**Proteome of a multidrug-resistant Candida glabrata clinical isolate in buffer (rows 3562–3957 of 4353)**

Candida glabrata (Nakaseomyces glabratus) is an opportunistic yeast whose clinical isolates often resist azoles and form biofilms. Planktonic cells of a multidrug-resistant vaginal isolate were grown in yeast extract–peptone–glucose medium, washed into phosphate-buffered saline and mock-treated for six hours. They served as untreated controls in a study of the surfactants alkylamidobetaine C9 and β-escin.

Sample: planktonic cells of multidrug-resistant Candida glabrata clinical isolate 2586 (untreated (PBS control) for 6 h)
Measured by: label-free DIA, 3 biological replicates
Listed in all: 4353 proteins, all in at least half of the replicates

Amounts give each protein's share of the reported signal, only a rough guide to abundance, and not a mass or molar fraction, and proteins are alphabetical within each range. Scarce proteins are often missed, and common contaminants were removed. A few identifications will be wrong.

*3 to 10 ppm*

| gene | name |
| --- | --- |
| AFT1 | AFT1 |
| ALG2 | Alpha-1,3/1,6-mannosyltransferase ALG2 |
| ARG81 | Zn(2)-C6 fungal-type domain-containing protein |
| CAGL0A00341g | Endoplasmic reticulum membrane protein |
| CAGL0A03080g | Complex 1 LYR protein domain-containing protein |
| CAGL0B00528g | Laminarase-resistance protein LRE1 |
| CAGL0B01144g | Vacuolar protein sorting-associated protein VTA1 |
| CAGL0C04279g | Alkyl transferase |
| CAGL0C04433g | Sister chromatid cohesion protein 1 |
| CAGL0D02904g | Zn(2)-C6 fungal-type domain-containing protein |
| CAGL0D05324g | Maintenance of telomere capping protein 4 |
| CAGL0F01573g | Pentatricopeptide repeat-containing protein PET309, mitochondrial |
| CAGL0F09053g | alpha-1,2-Mannosidase |
| CAGL0G02321g | Peptidase M48 domain-containing protein |
| CAGL0G02783g | CS domain-containing protein |
| CAGL0G09559g | Meiotically up-regulated protein Msb1/Mug8 domain-containing protein |
| CAGL0H01617g | ADP-ribosylation factor GTPase-activating protein |
| CAGL0H02475g | Protein PET111, mitochondrial |
| CAGL0H04345g | Trafficking protein particle complex subunit |
| CAGL0H05335g | Ubiquitin carboxyl-terminal hydrolase |
| CAGL0H06501g | Vacuolar protein 14 C-terminal Fig4-binding domain-containing protein |
| CAGL0I01628g | CBS domain-containing protein |
| CAGL0I08371g | Origin recognition complex subunit 4 |
| CAGL0I10296g | Vacuolar protein sorting-associated protein 62 |
| CAGL0J01089g | HORMA domain-containing protein |
| CAGL0J01221g | G domain-containing protein |
| CAGL0J05368g | Protein transport protein USE1 |
| CAGL0J05918g | Protein NSG2 |
| CAGL0J07348g | Uncharacterized protein |
| CAGL0J07942g | Protein SIP3 |
| CAGL0J10868g | Hydroxyacyl-thioester dehydratase type 2, mitochondrial |
| CAGL0J11242g | Uncharacterized protein |
| CAGL0K03201g | 4a-hydroxytetrahydrobiopterin dehydratase |
| CAGL0K08096g | SEC7 domain-containing protein |
| CAGL0K10076g | Vacuolar protein sorting-associated protein 41 |
| CAGL0K11550g | Protein kinase domain-containing protein |
| CAGL0L04884g | Conserved oligomeric Golgi complex subunit 2 C-terminal domain-containing protein |
| CAGL0L08954g | NEDD8-activating enzyme E1 regulatory subunit |
| CAGL0M05137g | BTB domain-containing protein |
| CAGL0M06193g | Uncharacterized protein |
| CAGL0M13475g | Phosphatase PP2A regulatory subunit A/Splicing factor 3B subunit 1-like HEAT repeat domain-containing protein |
| COX16 | Cytochrome c oxidase assembly protein COX16, mitochondrial |
| EPA3 | PA14 domain-containing protein |
| FKS1 | 1,3-beta-glucan synthase |
| FLC2 | ML-like domain-containing protein |
| GRC3 | Polynucleotide 5'-hydroxyl-kinase GRC3 |
| HOT1 | High-osmolarity-induced transcription protein 1 |
| INP1 | Inheritance of peroxisomes protein 1 |
| MET3 | Sulfate adenylyltransferase |
| MSH3 | DNA mismatch repair protein MSH3 |
| OCA5 | Oxidant-induced cell-cycle arrest protein 5 |
| PEX10 | RING-type E3 ubiquitin transferase |
| PWP6 | PA14 domain-containing protein |
| RLM1 | MADS-box domain-containing protein |
| SHE1 | Mitotic spindle-associated protein SHE1 |
| TOF1 | Topoisomerase 1-associated factor 1 |
| TVP23 | Golgi apparatus membrane protein TVP23 |

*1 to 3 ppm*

| gene | description |
| --- | --- |
| AEP2 | ATPase expression protein 2, mitochondrial |
| AEP3 | ATPase expression protein 3 |
| AIM32 | Altered inheritance of mitochondria protein 32 |
| AIM39 | Altered inheritance of mitochondria protein 39, mitochondrial |
| ARG2 | Amino-acid acetyltransferase, mitochondrial |
| ASA1 | ASTRA-associated protein 1 |
| ATF2 | Alcohol acetyltransferase |
| ATG1 | Serine/threonine-protein kinase ATG1 |
| ATG4 | Probable cysteine protease ATG4 |
| ATG9 | Autophagy-related protein 9 |
| AUS1 | ABC transporter domain-containing protein |
| BMT5 | Beta-mannosyltransferase 1 |
| BUD5 | Bud site selection protein 5 |
| CAGL0A00319g | arginyltransferase |
| CAGL0A00847g | CMP/dCMP-type deaminase domain-containing protein |
| CAGL0A01155g | Karyogamy protein KAR9 |
| CAGL0A01221g | Aquaporin-1 |
| CAGL0A02904g | chitinase |
| CAGL0A03190g | Uncharacterized protein |
| CAGL0A03344g | Protein ASI3 |
| CAGL0A04169g | Uncharacterized protein |
| CAGL0A04235g | Histone acetyltransferase |
| CAGL0B01705g | Trafficking protein particle complex III-specific subunit 85 |
| CAGL0B01771g | DNA replication fork-blocking protein FOB1 |
| CAGL0B01875g | Cytochrome c oxidase polypeptide VIII, mitochondrial |
| CAGL0B03443g | ABC1 atypical kinase-like domain-containing protein |
| CAGL0B03855g | Signal peptidase complex subunit 1 |
| CAGL0B03883g | Mitochondrial substrate carrier family protein L |
| CAGL0B03949g | DUF3533 domain-containing protein |
| CAGL0B04477g | [PSI+] induction protein 2 |
| CAGL0B04829g | Uncharacterized protein |
| CAGL0B04939g | Uncharacterized protein |
| CAGL0C00407g | Protein GIS3 |
| CAGL0C01287g | Mitochondrial outer membrane protein porin 2 |
| CAGL0C01771g | Major facilitator superfamily (MFS) profile domain-containing protein |
| CAGL0C02167g | Outer spore wall protein 7 |
| CAGL0C05225g | Protein CRT10 |
| CAGL0D02992g | Cyclin-like domain-containing protein |
| CAGL0D03080g | Uncharacterized protein |
| CAGL0D03850g | Zn(2)-C6 fungal-type domain-containing protein |
| CAGL0D05280g | assimilatory sulfite reductase (NADPH) |
| CAGL0D05786g | histone acetyltransferase |
| CAGL0E00429g | Cell division control protein 50 |
| CAGL0E00759g | Kinase |
| CAGL0E02123g | Prokaryotic-type class I peptide chain release factors domain-containing protein |
| CAGL0E02387g | Coenzyme Q-binding protein COQ10 START domain-containing protein |
| CAGL0E03542g | Protein SPA2 |
| CAGL0E04268g | Uncharacterized protein |
| CAGL0E04862g | Rad9-like Rad53-binding domain-containing protein |
| CAGL0E05126g | Geranylgeranyl transferase type-1 subunit beta |
| CAGL0E05192g | NADP-dependent oxidoreductase domain-containing protein |
| CAGL0E05698g | Protein-lysine N-methyltransferase |
| CAGL0E06116g | C2H2-type domain-containing protein |
| CAGL0F01595g | Signal peptidase subunit 3 |
| CAGL0F01617g | Late endosome and vacuole interface protein 10 |
| CAGL0F01639g | Pore and endoplasmic reticulum protein of 33 kDa |
| CAGL0F01881g | Uncharacterized protein |
| CAGL0F02585g | Inosine/uridine-preferring nucleoside hydrolase domain-containing protein |
| CAGL0F02783g | E3 SUMO-protein ligase SIZ1 |
| CAGL0F04125g | YBL029W |
| CAGL0F05049g | Uncharacterized protein |
| CAGL0F05137g | SCP domain-containing protein |
| CAGL0F05533g | Cytochrome B translational activator protein CBS2 |
| CAGL0F05885g | Cytokinesis protein 2 |
| CAGL0F05951g | Mitochondrial inner membrane protease subunit 2 |
| CAGL0F07425g | CUE domain-containing protein |
| CAGL0F07711g | Mitochondrial carrier |
| CAGL0F07799g | B30.2/SPRY domain-containing protein |
| CAGL0F07821g | HECT-type E3 ubiquitin transferase |
| CAGL0F08833g | Signaling mucin MSB2 |
| CAGL0G01474g | Protein BOP3 |
| CAGL0G02057g | Uncharacterized protein |
| CAGL0G04191g | Uncharacterized protein |
| CAGL0G04697g | CNH domain-containing protein |
| CAGL0G05203g | Tyrosine-protein phosphatase domain-containing protein |
| CAGL0G06050g | Uncharacterized protein |
| CAGL0G06380g | GDS1 winged helix domain-containing protein |
| CAGL0G06930g | BUB1 N-terminal domain-containing protein |
| CAGL0G07040g | Dolichyl-diphosphooligosaccharide--protein glycosyltransferase subunit OST6 |
| CAGL0G07293g | Ubiquitin-like domain-containing protein |
| CAGL0G07337g | Sodium/hydrogen exchanger |
| CAGL0G07601g | Transporter |
| CAGL0G07733g | RBR-type E3 ubiquitin transferase |
| CAGL0G07887g | V-type proton ATPase subunit S1/VOA1 transmembrane domain-containing protein |
| CAGL0G07997g | Protein ZRG17 |
| CAGL0G08085g | Phospholipid-transporting ATPase |
| CAGL0G08338g | Calcium permeable stress-gated cation channel 1 |
| CAGL0G09196g | DNA damage checkpoint protein 1 |
| CAGL0G09493g | ATP-dependent helicase ULS1 |
| CAGL0G09757g | Zn(2)-C6 fungal-type domain-containing protein |
| CAGL0H00352g | Uncharacterized protein |
| CAGL0H00528g | Histone demethylase JHD2 |
| CAGL0H00825g | Schlafen group 3-like DNA/RNA helicase domain-containing protein |
| CAGL0H01023g | Ribonuclease H2 subunit B |
| CAGL0H01111g | Glutaredoxin-like protein |
| CAGL0H01859g | AP complex subunit sigma |
| CAGL0H02491g | Cytochrome c oxidase subunit 7 |
| CAGL0H03113g | Uncharacterized protein |
| CAGL0H03223g | Glycerol uptake protein 1 |
| CAGL0H04499g | J domain-containing protein |
| CAGL0H05181g | Vacuolar protein sorting-associated protein 28 |
| CAGL0H05379g | Transcription activator GCR1-like domain-containing protein |
| CAGL0H05423g | Uncharacterized protein |
| CAGL0H05885g | Metallo-beta-lactamase domain-containing protein |
| CAGL0H06831g | Nitroreductase domain-containing protein |
| CAGL0H06963g | Asparagine synthase (glutamine-hydrolyzing) |
| CAGL0H07139g | Central kinetochore subunit MCM21 |
| CAGL0H07667g | 3',5'-cyclic-nucleotide phosphodiesterase |
| CAGL0H07865g | tRNA uridine 5-carboxymethylaminomethyl modification enzyme C-terminal subdomain domain-containing protein |
| CAGL0H08393g | Amino acid permease/ SLC12A domain-containing protein |
| CAGL0H08459g | Protein THEM6 |
| CAGL0H08998g | PHO85 cyclin-8 |
| CAGL0H09240g | Alpha-1,3-mannosyltransferase MNT3 |
| CAGL0H10296g | Protein MSS2, mitochondrial |
| CAGL0H10516g | SH3 domain-containing protein |
| CAGL0H10560g | Uncharacterized protein |
| CAGL0I00242g | Glutathione peroxidase |
| CAGL0I00770g | Uncharacterized protein |
| CAGL0I01650g | Cleavage/polyadenylation specificity factor A subunit N-terminal domain-containing protein |
| CAGL0I01694g | DNA helicase |
| CAGL0I01958g | BRCT domain-containing protein |
| CAGL0I02222g | DNA replication ATP-dependent helicase/nuclease DNA2 |
| CAGL0I03300g | pyridoxal kinase |
| CAGL0I03498g | mitogen-activated protein kinase kinase |
| CAGL0I04422g | non-specific serine/threonine protein kinase |
| CAGL0I04510g | Cysteine-rich transmembrane domain-containing protein |
| CAGL0I04576g | Anaphase-promoting complex subunit 11 |
| CAGL0I05610g | Uncharacterized protein |
| CAGL0I06314g | Uncharacterized protein |
| CAGL0I06919g | Uncharacterized protein |
| CAGL0I07315g | Uncharacterized protein |
| CAGL0I08151g | Pirin-like protein |
| CAGL0I08415g | Cleavage/polyadenylation specificity factor A subunit N-terminal domain-containing protein |
| CAGL0I09086g | Transporter ESBP6 |
| CAGL0I09152g | Ribonuclease P protein subunit |
| CAGL0I09438g | Protein-lysine N-methyltransferase EFM2 |
| CAGL0I09504g | non-specific serine/threonine protein kinase |
| CAGL0I09636g | ribonuclease III |
| CAGL0I10725g | Peroxisomal membrane protein PEX17 |
| CAGL0J00187g | Uncharacterized protein |
| CAGL0J00297g | Uncharacterized protein |
| CAGL0J01023g | CMP/dCMP-type deaminase domain-containing protein |
| CAGL0J01463g | Cell wall protein CWP1 |
| CAGL0J02332g | Vacuolar import and degradation protein 28 |
| CAGL0J02486g | RING-type E3 ubiquitin transferase |
| CAGL0J03245g | Protein transport protein YOS1 |
| CAGL0J03278g | MIOREX complex component 1 |
| CAGL0J03630g | Pre-mRNA-splicing factor BUD31 |
| CAGL0J04004g | Mitochondrial adapter protein MCP1 transmembrane domain-containing protein |
| CAGL0J04356g | DNA-(apurinic or apyrimidinic site) endonuclease 2 |
| CAGL0J04488g | Vacuolar protein-sorting-associated protein 36 |
| CAGL0J04862g | Cullin family profile domain-containing protein |
| CAGL0J04906g | Uncharacterized protein |
| CAGL0J05522g | EF-hand domain-containing protein |
| CAGL0J06138g | Uncharacterized protein |
| CAGL0J06776g | Importin N-terminal domain-containing protein |
| CAGL0J07018g | Protein kinase domain-containing protein |
| CAGL0J07414g | Elongin-A |
| CAGL0J08976g | Cytochrome oxidase assembly factor 4 |
| CAGL0J09284g | Uncharacterized protein |
| CAGL0J10076g | Vacuolar membrane protein CAGL0J10076g |
| CAGL0J10098g | Tyrosine-protein phosphatase-like protein OCA2 |
| CAGL0J10318g | Uncharacterized protein |
| CAGL0J10428g | Ras-GAP domain-containing protein |
| CAGL0J10560g | Monopolin complex subunit LRS4 |
| CAGL0J11506g | chitin synthase |
| CAGL0K00869g | Multivesicular body sorting factor 12 domain-containing protein |
| CAGL0K01199g | DSC E3 ubiquitin ligase complex subunit 2 |
| CAGL0K01573g | C2H2-type domain-containing protein |
| CAGL0K01815g | non-specific serine/threonine protein kinase |
| CAGL0K01881g | E3 ubiquitin-protein ligase complex SLX5-SLX8 subunit SLX5 |
| CAGL0K02013g | UBR-type domain-containing protein |
| CAGL0K02145g | C2H2-type domain-containing protein |
| CAGL0K02365g | Mitochondrial aspartate-glutamate transporter AGC1 |
| CAGL0K02651g | Transporter |
| CAGL0K03003g | C2H2-type domain-containing protein |
| CAGL0K03223g | MHD domain-containing protein |
| CAGL0K03927g | Uncharacterized protein |
| CAGL0K04191g | Bud site selection protein 8 |
| CAGL0K04631g | C2H2-type domain-containing protein |
| CAGL0K04653g | Arrestin C-terminal-like domain-containing protein |
| CAGL0K04983g | UBZ4-type domain-containing protein |
| CAGL0K06501g | t-SNARE affecting a late Golgi compartment protein 1 |
| CAGL0K06523g | COMPASS component SDC1 |
| CAGL0K06809g | Acetyl-CoA transporter |
| CAGL0K08492g | Intramembrane protease |
| CAGL0K08822g | PQ-loop repeat-containing protein 1 |
| CAGL0K09438g | ATPase AAA-type core domain-containing protein |
| CAGL0K10956g | Cytochrome c oxidase assembly protein COX14 |
| CAGL0K11000g | Uncharacterized protein |
| CAGL0K11275g | non-specific serine/threonine protein kinase |
| CAGL0K12452g | Rab-GAP TBC domain-containing protein |
| CAGL0L00363g | ERCC1-like central domain-containing protein |
| CAGL0L00539g | Uncharacterized protein |
| CAGL0L00715g | Phospholipid-transporting ATPase |
| CAGL0L01155g | Uncharacterized protein |
| CAGL0L01441g | Pre-mRNA-processing factor 39 |
| CAGL0L01991g | TEL2-interacting protein 1 |
| CAGL0L02101g | Metal homeostatis protein BSD2 |
| CAGL0L02321g | Adenylyl-sulfate kinase |
| CAGL0L02739g | YEATS domain-containing protein |
| CAGL0L02827g | Tyrosine-protein phosphatase 2 |
| CAGL0L02959g | Arrestin C-terminal-like domain-containing protein |
| CAGL0L03608g | Chitin biosynthesis protein CHS6 |
| CAGL0L03762g | Uncharacterized protein |
| CAGL0L04136g | Spindle pole body component |
| CAGL0L04158g | Factor arrest protein 11 |
| CAGL0L04818g | Uncharacterized protein |
| CAGL0L05060g | Uncharacterized protein |
| CAGL0L05346g | Mitochondrial resolvase Ydc2 catalytic domain-containing protein |
| CAGL0L05720g | Phospholipase C/D domain-containing protein |
| CAGL0L06468g | F-box domain-containing protein |
| CAGL0L06644g | BRCT domain-containing protein |
| CAGL0L07920g | Thiaminase-2/PQQC domain-containing protein |
| CAGL0L08096g | Alpha-1,2-mannosyltransferase MNN5 |
| CAGL0L08404g | WW domain-containing protein |
| CAGL0L08624g | Proteasome activator BLM10 |
| CAGL0L08866g | Transcription factor IIIC putative zinc-finger domain-containing protein |
| CAGL0L09691g | Zn(2)-C6 fungal-type domain-containing protein |
| CAGL0L09823g | Anaphase-promoting complex subunit CDC16 |
| CAGL0L10142g | Sphingoid long-chain base transporter RSB1 |
| CAGL0L10318g | DUF676 domain-containing protein |
| CAGL0L11836g | Protein BCK2 |
| CAGL0L12210g | Protein CSF1 |
| CAGL0L12694g | Probable vacuolar protein sorting-associated protein 16 homolog |
| CAGL0M00440g | Uncharacterized protein |
| CAGL0M00836g | Sec39 domain-containing protein |
| CAGL0M01452g | FYVE-type domain-containing protein |
| CAGL0M02145g | Trimethylguanosine synthase |
| CAGL0M02453g | Proteasome chaperone 4 |
| CAGL0M02607g | GLC7-interacting protein 3 |
| CAGL0M02915g | Autophagy-related protein 36 |
| CAGL0M03267g | SP-RING-type domain-containing protein |
| CAGL0M03839g | Bax inhibitor 1 |
| CAGL0M03927g | Protein STB1 |
| CAGL0M04015g | Protein DAL82 |
| CAGL0M04125g | AB hydrolase-1 domain-containing protein |
| CAGL0M04213g | Glutamine amidotransferase domain-containing protein |
| CAGL0M05313g | Uncharacterized protein |
| CAGL0M05841g | Uncharacterized protein |
| CAGL0M06215g | 3-methyl-2-oxobutanoate hydroxymethyltransferase |
| CAGL0M06457g | GDT1 family protein |
| CAGL0M06941g | SAM-dependent MTase RsmB/NOP-type domain-containing protein |
| CAGL0M07073g | Peptidyl-tRNA hydrolase |
| CAGL0M07546g | TrmE-type G domain-containing protein |
| CAGL0M08536g | Uncharacterized protein |
| CAGL0M08888g | Uncharacterized protein |
| CAGL0M09911g | tRNA-dihydrouridine synthase |
| CAGL0M10373g | RecA family profile 1 domain-containing protein |
| CAGL0M10417g | Protein RCR2 |
| CAGL0M10890g | Serine/threonine-protein phosphatase |
| CAGL0M10978g | Uncharacterized protein |
| CAGL0M11308g | Cation-transporting ATPase |
| CAGL0M11418g | Uncharacterized protein |
| CAGL0M11440g | Zn(2)-C6 fungal-type domain-containing protein |
| CAGL0M11836g | Ribonuclease P/MRP protein subunit POP5 |
| CAGL0M12573g | RRM domain-containing protein |
| CAGL0M12595g | Actin-related protein 2/3 complex subunit 5 |
| CAGL0M13101g | CWH43-like N-terminal domain-containing protein |
| CAGL0M13607g | Uncharacterized protein |
| CAN1 | Arginine permease CAN1 |
| CCM1 | Mitochondrial 15S rRNA processing factor CCM1 |
| CEF1 | Pre-mRNA-splicing factor CEF1 |
| COS111 | F-box protein COS111 |
| CTF19 | Central kinetochore subunit CTF19 |
| CTR86 | Ataxin-10 homolog |
| CWC23 | Pre-mRNA-splicing factor CWC23 |
| DPH1 | 2-(3-amino-3-carboxypropyl)histidine synthase subunit 1 |
| DSS1 | RNB domain-containing protein |
| DUR1:2 | Urea amidolyase |
| ERT1 | Transcription activator of gluconeogenesis ERT1 |
| FUS3 | Mitogen-activated protein kinase |
| GEA2 | SEC7 domain-containing protein |
| GNT1 | Glucose N-acetyltransferase 1 |
| GSM1 | Glucose starvation modulator protein 1 |
| HAL5 | Serine/threonine-protein kinase HAL5 |
| HOS2 | Histone deacetylase |
| INO4 | BHLH domain-containing protein |
| IPI1 | Pre-rRNA-processing protein IPI1 |
| IRC6 | Increased recombination centers protein 6 |
| IRE1 | non-specific serine/threonine protein kinase |
| LAS21 | GPI ethanolamine phosphate transferase 2 |
| LDB17 | SPIN90/Ldb17 leucine-rich domain-containing protein |
| LSM5 | LSM complex subunit LSM5 |
| LST4 | Protein LST4 |
| MCM16 | Uncharacterized protein |
| MED11 | Mediator of RNA polymerase II transcription subunit 11 |
| MMM1 | Maintenance of mitochondrial morphology protein 1 |
| MSS11 | Transcription activator MSS11 |
| MTC2 | Maintenance of telomere capping protein 2 |
| NBP35 | Cytosolic Fe-S cluster assembly factor NBP35 |
| NCS6 | Cytoplasmic tRNA 2-thiolation protein 1 |
| NUR1 | Nuclear rim protein 1 |
| OAF3 | Oleate activated transcription factor 3 |
| OXR1 | Oxidation resistance protein 1 |
| PEX1 | Peroxisomal ATPase PEX1 |
| PEX13 | Peroxisomal membrane protein PEX13 |
| PEX15 | PEX15 |
| PEX23B | Peroxin/Ferlin domain-containing protein |
| PEX6 | Peroxisomal ATPase PEX6 |
| PHM4 | DUF202 domain-containing protein |
| POL2 | DNA polymerase epsilon catalytic subunit A |
| PRP46 | Pre-mRNA-splicing factor PRP46 |
| PSF1 | DNA replication complex GINS protein PSF1 |
| RCN1 | Calcipressin-like protein |
| RGR1 | Mediator of RNA polymerase II transcription subunit 14 |
| RIM101 | pH-response transcription factor pacC/RIM101 |
| RIM20 | pH-response regulator protein palA/RIM20 |
| RRD2 | Serine/threonine-protein phosphatase 2A activator 2 |
| RTC5 | Restriction of telomere capping protein 5 |
| RTT106 | Histone chaperone RTT106 |
| SBE2 | Protein SBE2 |
| SET1 | Histone-lysine N-methyltransferase, H3 lysine-4 specific |
| SET4 | SET domain-containing protein |
| SHE9 | Sensitive to high expression protein 9 homolog, mitochondrial |
| SKG1 | Suppressor of lethality of KEX2 GAS1 double null mutant protein 1 |
| SLD2 | DNA replication regulator SLD2 |
| SRB6 | Mediator of RNA polymerase II transcription subunit 22 |
| SSH4 | Protein SSH4 |
| STB5 | Negative regulator of pleiotropic drug resistance STB5 |
| STE11 | Serine/threonine-protein kinase STE11 |
| STR3 | Cystathionine beta-lyase |
| SUS1 | Transcription and mRNA export factor SUS1 |
| SUV3 | ATP-dependent RNA helicase SUV3, mitochondrial |
| SWF1 | Palmitoyltransferase SWF1 |
| SWI5 | C2H2-type domain-containing protein |
| SWR1 | Helicase SWR1 |
| SYF1 | Pre-mRNA-splicing factor SYF1 |
| SYF2 | Pre-mRNA-splicing factor SYF2 |
| SYN8 | t-SNARE coiled-coil homology domain-containing protein |
| THG1 | tRNA(His) guanylyltransferase |
| THI3 | Thiamine pyrophosphate-dependent 2-oxo-acid decarboxylase |
| TOG1 | Zn(2)-C6 fungal-type domain-containing protein |
| TPC1 | Mitochondrial thiamine pyrophosphate carrier 1 |
| TRK1 | Potassium transport protein |
| TSC10 | 3-ketodihydrosphingosine reductase TSC10 |
| TVP18 | Golgi apparatus membrane protein TVP18 |
| VPS15 | non-specific serine/threonine protein kinase |
| VPS30 | Vacuolar protein sorting-associated protein 30 |